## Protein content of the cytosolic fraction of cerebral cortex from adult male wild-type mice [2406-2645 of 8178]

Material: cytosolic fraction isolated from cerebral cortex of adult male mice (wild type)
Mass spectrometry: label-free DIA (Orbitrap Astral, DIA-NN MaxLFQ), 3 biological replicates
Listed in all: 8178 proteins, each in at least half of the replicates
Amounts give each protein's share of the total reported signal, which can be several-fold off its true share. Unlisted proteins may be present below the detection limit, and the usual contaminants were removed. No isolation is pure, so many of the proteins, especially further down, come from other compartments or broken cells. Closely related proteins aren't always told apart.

gene,protein id,description,amount (ppm),annotated in
Orm1,Q60590,Alpha-1-acid glycoprotein 1,33,secreted
Exoc6b,A6H5Z3,Exocyst complex component 6B,33,
Pip5k1a,P70182,Phosphatidylinositol 4-phosphate 5-kinase type-1 alpha,33,cell membrane and cytoplasm
Slc2a1,P17809,"Solute carrier family 2, facilitated glucose transporter member 1",33,cell membrane and photoreceptor inner segment
Stt3b,Q3TDQ1,Dolichyl-diphosphooligosaccharide--protein glycosyltransferase subunit STT3B,32,endoplasmic reticulum
Slc7a14,Q8BXR1,Solute carrier family 7 member 14,32,lysosome
Aars2,Q14CH7,"Alanine--tRNA ligase, mitochondrial",32,mitochondrion
Erlin2,Q8BFZ9,Erlin-2,32,endoplasmic reticulum
Lamtor3,O88653,Ragulator complex protein LAMTOR3,32,late endosome membrane
Ndfip2,Q91ZP6,NEDD4 family-interacting protein 2,32,endosome membrane and Golgi
Septin2,P42208,Septin-2,32,cytoplasm and cytoskeleton
Fam120b,Q6RI63,Constitutive coactivator of peroxisome proliferator-activated receptor gamma,32,nucleus
Olfm1,O88998,Noelin,32,secreted and synapse
Gcn1,E9PVA8,Stalled ribosome sensor GCN1,32,cytoplasm
Hdac2,P70288,Histone deacetylase 2,32,nucleus and cytoplasm
Dnajc7,Q9QYI3,DnaJ homolog subfamily C member 7,32,cytoplasm and nucleus
Zc3h7b,Zc3h7b,,32,
Cttnbp2,B9EJA2,Cortactin-binding protein 2,32,cytoplasm and cell cortex
Rabgef1,Q9JM13,Rab5 GDP/GTP exchange factor,32,cytoplasm and early endosome
Gabbr2,Q80T41,Gamma-aminobutyric acid type B receptor subunit 2,32,cell membrane and postsynaptic cell membrane
Surf2,P09926,Surfeit locus protein 2,32,
Snx15,Q91WE1,Sorting nexin-15,32,cytoplasm and membrane
Tph2,Q8CGV2,Tryptophan 5-hydroxylase 2,32,
Inpp5j,P59644,"Phosphatidylinositol 4,5-bisphosphate 5-phosphatase A",32,cytoplasm
Extl2,Q9ES89,Exostosin-like 2,32,endoplasmic reticulum
Snu13,Q9D0T1,NHP2-like protein 1,32,nucleus and nucleolus
Plch2,A2AP18,"1-phosphatidylinositol 4,5-bisphosphate phosphodiesterase eta-2",32,cytoplasm and cell membrane
Prpf31,Q8CCF0,U4/U6 small nuclear ribonucleoprotein Prp31,32,nucleus and cajal body
Chmp1a,Q921W0,Charged multivesicular body protein 1a,32,cytoplasm and endosome membrane
Apoo,Q9DCZ4,MICOS complex subunit Mic26,32,mitochondrion and endoplasmic reticulum
Rfk,Q8CFV9,Riboflavin kinase,32,cytoplasm
Gprin3,Q8BWS5,G protein-regulated inducer of neurite outgrowth 3,32,
Tpd52,Q62393,Tumor protein D52,32,
Bphl,Q8R164,Serine hydrolase BPHL,32,mitochondrion
Vps8,Q0P5W1,Vacuolar protein sorting-associated protein 8 homolog,32,
Top3b,Q9Z321,DNA topoisomerase 3-beta-1,32,
Reps2,Q80XA6,RalBP1-associated Eps domain-containing protein 2,32,cytoplasm
Chkb,O55229,Choline/ethanolamine kinase,32,
Drg1,P32233,Developmentally-regulated GTP-binding protein 1,32,nucleus and cytoplasm
Ablim2,Q8BL65,Actin-binding LIM protein 2,31,cytoplasm
Clic4,Q9QYB1,Chloride intracellular channel protein 4,31,cytoplasm and cytoskeleton
Gabrg2,P22723,Gamma-aminobutyric acid receptor subunit gamma-2,31,postsynaptic cell membrane and cell membrane
Syn3,Q8JZP2,Synapsin-3,31,cytoplasmic vesicle and secretory vesicle
Mon2,Q80TL7,Protein MON2 homolog,31,early endosome membrane
Bcas1,Q80YN3,Breast carcinoma-amplified sequence 1 homolog,31,cytoplasm
Tln1,P26039,Talin-1,31,cell projection and ruffle membrane
Ssbp2,Q9CYZ8,Single-stranded DNA-binding protein 2,31,nucleus
Hebp1,Q9R257,Heme-binding protein 1,31,cytoplasm
Herc2,Q4U2R1,E3 ubiquitin-protein ligase HERC2,31,cytoplasm and cytoskeleton
Trappc4,Q9ES56,Trafficking protein particle complex subunit 4,31,postsynaptic cell membrane and Golgi
Cox6a1,P43024,"Cytochrome c oxidase subunit 6A1, mitochondrial",31,mitochondrion
Spart,Q8R1X6,Spartin,31,cytoplasm and midbody
Gmds,Q8K0C9,"GDP-mannose 4,6 dehydratase",31,
Ptbp2,Q91Z31,Polypyrimidine tract-binding protein 2,31,nucleus
Wbp4,Q61048,WW domain-binding protein 4,31,nucleus
Dis3l2,Q8CI75,DIS3-like exonuclease 2,31,cytoplasm and p-body
Ago2,Q8CJG0,Protein argonaute-2,31,cytoplasm and p-body
Gopc,Q8BH60,Golgi-associated PDZ and coiled-coil motif-containing protein,31,cytoplasm and Golgi
Rims4,P60191,Regulating synaptic membrane exocytosis protein 4,31,synapse
Exoc8,Q6PGF7,Exocyst complex component 8,31,cytoplasm and perinuclear region
Ndufa7,Q9Z1P6,NADH dehydrogenase [ubiquinone] 1 alpha subcomplex subunit 7,31,mitochondrion
Hacd2,Q9D3B1,Very-long-chain (3R)-3-hydroxyacyl-CoA dehydratase 2,31,endoplasmic reticulum
Hint3,Q9CPS6,Adenosine 5'-monophosphoramidase HINT3,31,cytoplasm and nucleus
Ccdc124,Q9D8X2,Coiled-coil domain-containing protein 124,31,cytoplasm and cytoskeleton
Rabif,Q91X96,Guanine nucleotide exchange factor MSS4,31,
Trappc11,B2RXC1,Trafficking protein particle complex subunit 11,31,Golgi
Tsc1,Q9EP53,Hamartin,31,lysosome and cytoplasm
Ubap1,Q8BH48,Ubiquitin-associated protein 1,31,cytoplasm and cytosol
Ero1a,Q8R180,ERO1-like protein alpha,31,endoplasmic reticulum and Golgi
Cd9,P40240,CD9 antigen,31,cell membrane and membrane
Dpp8,Q80YA7,Dipeptidyl peptidase 8,31,cytoplasm
Ankrd34a,Ankrd34a,,31,
Pja2,Q80U04,E3 ubiquitin-protein ligase Praja-2,31,cytoplasm and cell membrane
Agfg1,Q8K2K6,Arf-GAP domain and FG repeat-containing protein 1,31,nucleus and cytoplasmic vesicle
Gipc1,Q9Z0G0,PDZ domain-containing protein GIPC1,31,cytoplasm and membrane
Ddah2,Q99LD8,Putative hydrolase DDAH2,31,cytoplasm and mitochondrion
Mical3,Q8CJ19,[F-actin]-monooxygenase MICAL3,31,cytoplasm and cell cortex
Cluh,Q5SW19,Clustered mitochondria protein homolog,31,cytoplasm and cytoplasmic granule
Osbpl8,B9EJ86,Oxysterol-binding protein-related protein 8,31,endoplasmic reticulum and nucleus
Fsd1,Q7TPM6,Fibronectin type III and SPRY domain-containing protein 1,31,cytoplasm and cytoskeleton
Ndufa2,Q9CQ75,NADH dehydrogenase [ubiquinone] 1 alpha subcomplex subunit 2,31,mitochondrion
Castor2,Q8CAB8,Cytosolic arginine sensor for mTORC1 subunit 2,31,cytoplasm and cytosol
Gcc2,Q8CHG3,GRIP and coiled-coil domain-containing protein 2,31,cytoplasm and Golgi
Prps1l1,Prps1l1,,31,
Hsd17b4,P51660,Peroxisomal multifunctional enzyme type 2,31,peroxisome
Sptb,P15508,"Spectrin beta chain, erythrocytic",31,cytoplasm and cytoskeleton
Nbas,Nbas,,31,
Lage3,Q9CR70,EKC/KEOPS complex subunit Lage3,30,cytoplasm and nucleus
Mast1,Q9R1L5,Microtubule-associated serine/threonine-protein kinase 1,30,cell membrane and cytoplasm
Lrrc8a,Q80WG5,Volume-regulated anion channel subunit LRRC8A,30,cell membrane and lysosome
Pspc1,Q8R326,Paraspeckle component 1,30,nucleus and nucleolus
Atg16l1,Q8C0J2,Autophagy-related protein 16-1,30,cytoplasm and preautophagosomal structure membrane
Bola2,Q8BGS2,BolA-like protein 2,30,cytoplasm and nucleus
Cpne4,Q8BLR2,Copine-4,30,
Sf3b2,Q3UJB0,Splicing factor 3B subunit 2,30,nucleus
Dtna,Q9D2N4,Dystrobrevin alpha,30,cytoplasm and synapse
Prpf8,Q99PV0,Pre-mRNA-processing-splicing factor 8,30,nucleus
Ndn,P25233,Necdin,30,cytoplasm and nucleus
Sh3glb1,Q9JK48,Endophilin-B1,30,cytoplasm and Golgi
Fkbp8,O35465,Peptidyl-prolyl cis-trans isomerase FKBP8,30,mitochondrion
Gabarapl1,Q8R3R8,Gamma-aminobutyric acid receptor-associated protein-like 1,30,cytoplasmic vesicle and autophagosome
Prmt8,Q6PAK3,Protein arginine N-methyltransferase 8,30,cell membrane
Ddi2,A2ADY9,Protein DDI1 homolog 2,30,cytoplasm and cytosol
Cavin1,O54724,Caveolae-associated protein 1,30,membrane and caveola
Smad3,Q8BUN5,Mothers against decapentaplegic homolog 3,30,cytoplasm and nucleus
Uggt1,Q6P5E4,UDP-glucose:glycoprotein glucosyltransferase 1,30,endoplasmic reticulum
Vps35l,Q8BWQ6,VPS35 endosomal protein-sorting factor-like,30,membrane and endosome
Usp46,P62069,Ubiquitin carboxyl-terminal hydrolase 46,30,cytoplasm
Pmm2,Q9Z2M7,Phosphomannomutase 2,30,cytoplasm
Snx17,Q8BVL3,Sorting nexin-17,30,cytoplasm and early endosome
Ddx25,Q9QY15,ATP-dependent RNA helicase DDX25,30,cytoplasm and nucleus
Hdac4,Q6NZM9,Histone deacetylase 4,30,nucleus and cytoplasm
Cdk18,Q04899,Cyclin-dependent kinase 18,30,
Larp1,Q6ZQ58,La-related protein 1,30,cytoplasm and cytoplasmic granule
Hectd3,Q3U487,E3 ubiquitin-protein ligase HECTD3,30,cytoplasm and perinuclear region
Usp4,P35123,Ubiquitin carboxyl-terminal hydrolase 4,30,cytoplasm and nucleus
Fam114a2,Q8VE88,Protein FAM114A2,30,
Lrrc57,Q9D1G5,Leucine-rich repeat-containing protein 57,30,membrane
Pde10a,Q8CA95,"cAMP and cAMP-inhibited cGMP 3',5'-cyclic phosphodiesterase 10A",30,cytoplasm and cytosol
Inpp5k,Q8C5L6,Inositol polyphosphate 5-phosphatase K,30,endoplasmic reticulum and cytoplasm
Fbxo21,Q8VDH1,F-box only protein 21,30,
Acsl1,P41216,Long-chain-fatty-acid--CoA ligase 1,30,mitochondrion and peroxisome
Cdk17,Q8K0D0,Cyclin-dependent kinase 17,30,
Rasa1,Rasa1,,30,
Arhgap26,Q6ZQ82,Rho GTPase-activating protein 26,30,cell junction and focal adhesion
Tra2a,Q6PFR5,Transformer-2 protein homolog alpha,30,nucleus
Cuedc2,Q9CXX9,CUE domain-containing protein 2,30,cytoplasm and nucleus
Src,P05480,Proto-oncogene tyrosine-protein kinase Src,30,cell membrane and mitochondrion
Grm5,Q3UVX5,Metabotropic glutamate receptor 5,30,cell membrane
Ttc27,Q8CD92,Tetratricopeptide repeat protein 27,30,
Tbca,P48428,Tubulin-specific chaperone A,30,cytoplasm and cytoskeleton
Emc1,Q8C7X2,ER membrane protein complex subunit 1,30,endoplasmic reticulum
Apc,Q61315,Adenomatous polyposis coli protein,30,cell junction and adherens junction
Trmt1,Q3TX08,tRNA (guanine(26)-N(2))-dimethyltransferase,29,mitochondrion and nucleus
Ap3m1,Q9JKC8,AP-3 complex subunit mu-1,29,Golgi and cytoplasmic vesicle membrane
Gfpt1,P47856,Glutamine--fructose-6-phosphate aminotransferase [isomerizing] 1,29,
Iars2,Q8BIJ6,"Isoleucine--tRNA ligase, mitochondrial",29,mitochondrion
Fbxo41,Q6NS60,F-box only protein 41,29,
Washc5,Q8C2E7,WASH complex subunit 5,29,cytoplasm and cytosol
Rbm17,Q8JZX4,Splicing factor 45,29,nucleus
Actn2,Q9JI91,Alpha-actinin-2,29,cytoplasm and myofibril
Ift22,Q9DAI2,Intraflagellar transport protein 22 homolog,29,cell projection and cilium
Srp68,Q8BMA6,Signal recognition particle subunit SRP68,29,cytoplasm and nucleus
Nt5c3b,Q3UFY7,7-methylguanosine phosphate-specific 5'-nucleotidase,29,cytoplasm
Frrs1l,B1AXV0,DOMON domain-containing protein FRRS1L,29,cell membrane and synapse
Ecpas,Q6PDI5,Proteasome adapter and scaffold protein ECM29,29,endoplasmic reticulum and endosome
Mrtfb,P59759,Myocardin-related transcription factor B,29,nucleus
Edc4,Q3UJB9,Enhancer of mRNA-decapping protein 4,29,cytoplasm and p-body
Lnpk,Q7TQ95,Endoplasmic reticulum junction formation protein lunapark,29,endoplasmic reticulum
Trim9,Q8C7M3,E3 ubiquitin-protein ligase TRIM9,29,cytoplasm and cell projection
Camsap2,Q8C1B1,Calmodulin-regulated spectrin-associated protein 2,29,cytoplasm and cytoskeleton
Dnajb2,Q9QYI5,DnaJ homolog subfamily B member 2,29,cytoplasm and nucleus
Dmxl1,Q6PNC0,DmX-like protein 1,29,
Nova2,A0A1W2P872,RNA-binding protein Nova-2,29,nucleus
Mtcl1,Q3UHU5,Microtubule cross-linking factor 1,29,lateral cell membrane and apical cell membrane
Kif3c,O35066,Kinesin-like protein KIF3C,29,cytoplasm and cytoskeleton
Faf2,Q3TDN2,FAS-associated factor 2,29,cytoplasm and lipid droplet
Dennd4b,Q3U1Y4,DENN domain-containing protein 4B,29,Golgi
Fbll1,Q80WS3,RNA 2'-O-methyltransferase FBLL1,29,nucleus and nucleolus
Etnppl,Q8BWU8,Ethanolamine-phosphate phospho-lyase,29,mitochondrion
Lsm2,O35900,U6 snRNA-associated Sm-like protein LSm2,29,nucleus
Khdrbs1,Q60749,"KH domain-containing, RNA-binding, signal transduction-associated protein 1",29,nucleus and cytoplasm
Gpr158,Q8C419,Metabotropic glycine receptor,29,cell membrane and postsynaptic cell membrane
Camlg,P49070,Guided entry of tail-anchored proteins factor CAMLG,29,endoplasmic reticulum
Pum1,Q80U78,Pumilio homolog 1,29,cytoplasm and p-body
Ttc7b,E9Q6P5,Tetratricopeptide repeat protein 7B,29,cytoplasm and cytosol
Tnfrsf21,Q9EPU5,Tumor necrosis factor receptor superfamily member 21,29,cell membrane
Bri3bp,Q8BXV2,BRI3-binding protein,29,mitochondrion
Lamp5,Q9D387,Lysosome-associated membrane glycoprotein 5,29,cytoplasmic vesicle membrane and cell membrane
Appl2,Q8K3G9,DCC-interacting protein 13-beta,29,early endosome membrane and nucleus
Apba2,P98084,Amyloid-beta A4 precursor protein-binding family A member 2,29,
Gpcpd1,Q8C0L9,Glycerophosphocholine phosphodiesterase GPCPD1,29,cytoplasm and cytosol
Ccdc92,Q8VDN4,Coiled-coil domain-containing protein 92,29,cytoplasm and cytoskeleton
Itgam,P05555,Integrin alpha-M,29,cell membrane and membrane raft
Eci1,P42125,"Enoyl-CoA delta isomerase 1, mitochondrial",29,mitochondrion
Sec14l1,A8Y5H7,SEC14-like protein 1,29,cytoplasm and Golgi
Dbr1,Q923B1,Lariat debranching enzyme,29,nucleus
Hcfc1,Q61191,Host cell factor 1,29,nucleus and cytoplasm
Prkaa2,Q8BRK8,5'-AMP-activated protein kinase catalytic subunit alpha-2,29,cytoplasm and nucleus
Hycc2,Q8C729,Hyccin 2,29,cytoplasm and cytosol
Cpt2,P52825,"Carnitine O-palmitoyltransferase 2, mitochondrial",29,mitochondrion
Sec23b,Q9D662,Protein transport protein Sec23B,29,cytoplasmic vesicle and copii-coated vesicle membrane
Lrrc20,Q8CI70,Leucine-rich repeat-containing protein 20,29,
Fam234b,Q8BYI8,Protein FAM234B,29,membrane and Golgi
Gabbr1,Q9WV18,Gamma-aminobutyric acid type B receptor subunit 1,29,cell membrane and postsynaptic cell membrane
Samm50,Q8BGH2,Sorting and assembly machinery component 50 homolog,29,mitochondrion and cytoplasm
Kpna1,Q60960,Importin subunit alpha-5,29,cytoplasm and nucleus
Haghl,Q9DB32,Hydroxyacylglutathione hydrolase-like protein,29,
Llgl1,Q80Y17,Lethal(2) giant larvae protein homolog 1,29,early endosome membrane and Golgi
Cfap418,Q3UJP5,Cilia- and flagella-associated protein 418,29,cytoplasm and photoreceptor inner segment
Gbe1,Q9D6Y9,"1,4-alpha-glucan-branching enzyme",29,
Cmtm4,Q8CJ61,CKLF-like MARVEL transmembrane domain-containing protein 4,29,membrane
Usp11,Q99K46,Ubiquitin carboxyl-terminal hydrolase 11,29,nucleus and cytoplasm
Ripor1,Q68FE6,Rho family-interacting cell polarization regulator 1,29,cytoplasm and Golgi
Kcmf1,Q80UY2,E3 ubiquitin-protein ligase KCMF1,28,cytoplasm and late endosome
Nos1,Q9Z0J4,Nitric oxide synthase 1,28,cell membrane and sarcolemma
Plppr4,Q7TME0,Phospholipid phosphatase-related protein type 4,28,postsynaptic density membrane
Mcu,Q3UMR5,"Calcium uniporter protein, mitochondrial",28,mitochondrion
Rhog,P84096,Rho-related GTP-binding protein RhoG,28,cell membrane
Aktip,Q64362,AKT-interacting protein,28,cytoplasm and cell membrane
Tkfc,Q8VC30,Triokinase/FMN cyclase,28,
Dpf1,Q9QX66,Zinc finger protein neuro-d4,28,cytoplasm and nucleus
Aspscr1,Q8VBT9,Tether containing UBX domain for GLUT4,28,endomembrane system and endoplasmic reticulum
Tnks1bp1,P58871,182 kDa tankyrase-1-binding protein,28,nucleus and cytoplasm
Arhgef9,Q3UTH8,Rho guanine nucleotide exchange factor 9,28,cytoplasm and postsynaptic density
Rab22a,P35285,Ras-related protein Rab-22A,28,endosome membrane and cell membrane
Ttc1,Q91Z38,Tetratricopeptide repeat protein 1,28,
Sec61b,Q9CQS8,Protein transport protein Sec61 subunit beta,28,endoplasmic reticulum
Slc9a1,Q61165,Sodium/hydrogen exchanger 1,28,cell membrane and basolateral cell membrane
Prkag1,O54950,5'-AMP-activated protein kinase subunit gamma-1,28,
Mtarc2,Q922Q1,Mitochondrial amidoxime reducing component 2,28,mitochondrion and peroxisome
Dzank1,Q8C008,Double zinc ribbon and ankyrin repeat-containing protein 1,28,cytoplasm and cytoskeleton
Celf1,P28659,CUGBP Elav-like family member 1,28,nucleus and cytoplasm
Trmt61a,Q80XC2,tRNA (adenine(58)-N(1))-methyltransferase catalytic subunit TRMT61A,28,nucleus
Lman1,Q9D0F3,Protein ERGIC-53,28,endoplasmic reticulum and Golgi
Rnf130,Q8VEM1,E3 ubiquitin-protein ligase RNF130,28,membrane and cytoplasm
Maoa,Q64133,Amine oxidase [flavin-containing] A,28,mitochondrion
Vamp4,O70480,Vesicle-associated membrane protein 4,28,Golgi
Pde4b,Pde4b,,28,
Exoc1,Q8R3S6,Exocyst complex component 1,28,midbody and midbody ring
Rims3,Q80U57,Regulating synaptic membrane exocytosis protein 3,28,synapse
Ptprs,B0V2N1,Receptor-type tyrosine-protein phosphatase S,28,cell membrane and cell projection
Dab2ip,Q3UHC7,Disabled homolog 2-interacting protein,28,cytoplasm and cell membrane
Nucks1,Q80XU3,Nuclear ubiquitous casein and cyclin-dependent kinase substrate 1,28,nucleus and chromosome
Tsc22d2,E9Q7M2,TSC22 domain family protein 2,28,
Golga1,Q9CW79,Golgin subfamily A member 1,28,Golgi and cytoplasmic vesicle
Slc17a6,Q8BLE7,Vesicular glutamate transporter 2,28,cytoplasmic vesicle and secretory vesicle
Mtmr2,Q9Z2D1,"Phosphatidylinositol-3,5-bisphosphate 3-phosphatase MTMR2",28,cytoplasm and early endosome membrane
Bnip1,Q6QD59,Vesicle transport protein SEC20,28,endoplasmic reticulum and mitochondrion
Itgav,P43406,Integrin alpha-V,28,cell membrane and cell junction
Isoc2a,P85094,Isochorismatase domain-containing protein 2A,28,cytoplasm and nucleus
Tbc1d10b,Q8BHL3,TBC1 domain family member 10B,28,cytoplasm
Chga,P26339,Chromogranin-A,28,cytoplasmic vesicle and secretory vesicle
Larp4b,Q6A0A2,La-related protein 4B,28,cytoplasm and cytosol
Lrrc40,Q9CRC8,Leucine-rich repeat-containing protein 40,28,
Prkra,Q9WTX2,Interferon-inducible double-stranded RNA-dependent protein kinase activator A,28,cytoplasm and perinuclear region
Gale,Q8R059,UDP-glucose 4-epimerase,28,
Dcaf7,P61963,DDB1- and CUL4-associated factor 7,28,cytoplasm and nucleus
Mapk8ip3,Q9ESN9,C-Jun-amino-terminal kinase-interacting protein 3,28,cytoplasm and Golgi
Acan,Q61282,Aggrecan core protein,28,secreted and extracellular space